## TRIP11 (thyroid hormone receptor interactor 11), Equus caballus

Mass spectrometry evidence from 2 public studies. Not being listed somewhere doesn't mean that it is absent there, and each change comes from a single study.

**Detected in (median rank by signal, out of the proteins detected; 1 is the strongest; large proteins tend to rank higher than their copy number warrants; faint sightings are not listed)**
• myofibroblasts — no. 2200 of 3200 (1 study)
• left atrium — no. 2700 of 4500 (1 study)
• left ventricle — no. 2700 of 4500 (1 study)
• right ventricle — no. 2800 of 4600 (1 study)
• right atrium — no. 2900 of 4800 (1 study)